Rattus norvegicus Sf1 Splicing factor 1 [F1LSC3]

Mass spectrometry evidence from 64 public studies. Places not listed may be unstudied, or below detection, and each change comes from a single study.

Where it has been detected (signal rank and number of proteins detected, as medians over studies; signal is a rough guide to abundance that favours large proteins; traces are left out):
thymus; rank 400 of 3800 (1 study)
cultured neuronal cells; rank 700 of 6300 (1 study)
INS-1 cells; rank 640 of 5000 (1 study)
heart primordium; rank 820 of 7200 (1 study)
R28 cells; rank 720 of 4200 (1 study)
INS-1E cells; rank 990 of 6300 (2 studies, 610 to 1400)
ovary; rank 620 of 2400 (1 study)
lung; rank 1300 of 7600 (2 studies, 580 to 1900)
primitive heart tube; rank 1200 of 7100 (1 study)
submandibular gland; rank 1000 of 4700 (1 study)
NR8383 cells; rank 1200 of 6000 (1 study)
RCS cells; rank 920 of 3400 (1 study)
prostate; rank 990 of 3900 (1 study)
astrocytes; rank 1100 of 3700 (1 study)
bone marrow mesenchymal stromal cells; rank 1600 of 7300 (1 study)
PC12 cells; rank 1200 of 3700 (2 studies, 1000 to 1400)
cerebellum molecular layer; rank 1400 of 5100 (1 study)
cardiomyocytes; rank 1300 of 4000 (3 studies, 910 to 1500)
visual cortex; rank 960 of 1900 (1 study)
cardiac fibroblasts; rank 1300 of 2800 (1 study)
glomerulus; rank 2000 of 6200 (1 study)
cardiomyocyte-neuron co-culture; rank 1300 of 2500 (1 study)
medial amygdala; rank 1700 of 4500 (1 study)
testis; rank 1900 of 5600 (1 study)
cortical neurons; rank 1500 of 3300 (2 studies, 760 to 2200)
oligodendrocyte precursor cells; rank 1600 of 3400 (1 study)
cerebellar white matter; rank 1900 of 4900 (1 study)
right ventricle; rank 2100 of 5300 (1 study)
atrial cardiomyocytes; rank 1900 of 4400 (1 study)
heart; rank 1900 of 4300 (6 studies, 720 to 4100)
neurointermediate lobe of pituitary; rank 2500 of 7400 (2 studies, 2000 to 3000)
left atrium; rank 2300 of 5600 (1 study)
kidney; rank 2600 of 7300 (3 studies, 2100 to 2800)
right atrium; rank 2400 of 5700 (1 study)
hippocampus; rank 2200 of 4800 (7 studies, 1700 to 3700)
left ventricle; rank 2300 of 5400 (1 study)
brain; rank 2100 of 3900 (3 studies, 1900 to 3000)
kidney tubules; rank 2800 of 5900 (1 study)
spermatids; rank 2300 of 4200 (1 study)
liver; rank 2200 of 3700 (7 studies, 820 to 3000)
cerebral cortex; rank 2300 of 3900 (1 study)
trigeminal ganglion; rank 2600 of 4800 (1 study)
neocortex; rank 2200 of 3300 (1 study)
heart left ventricle; rank 2200 of 3400 (1 study)
spermatocytes; rank 2600 of 4300 (1 study)
skeletal muscle; rank 2300 of 3400 (1 study)
Sertoli cells; rank 2700 of 4400 (1 study)
spinal cord; rank 3600 of 6700 (2 studies, 3100 to 4100)
frontal cortex; rank 4100 of 6700 (1 study)

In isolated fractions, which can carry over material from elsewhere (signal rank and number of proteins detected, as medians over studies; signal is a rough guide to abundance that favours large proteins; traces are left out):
INS-1E cells, nucleus; rank 620 of 9300 (1 study)
INS-1E cells, membranes; rank 640 of 9300 (1 study)
cultured neuronal cells, culture medium; rank 690 of 2900 (1 study)
INS-1E cells, cytoplasm; rank 1100 of 6800 (1 study)

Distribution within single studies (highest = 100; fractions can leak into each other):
fractions of INS-1E cells: nucleus 100, whole 62, membranes 60, cytoplasm 41

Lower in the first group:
3 days of differentiation vs undifferentiated myoblasts [membrane-enriched fraction of rat L6 myoblast cell line differentiated into myotubes]: 1.3× (n=3)

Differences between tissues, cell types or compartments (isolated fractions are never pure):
cytoplasm vs total lysate [Rattus norvegicus INS-1E cells]: 1.9× lower (n=3)
nucleus vs total lysate [Rattus norvegicus INS-1E cells]: 1.5× higher (n=3)
tubules vs glomeruli, after ex vivo perifusion [Rattus norvegicus]: 2.1× lower (n=3)
testis vs kidney [Rattus norvegicus]: 1.7× higher (n=4)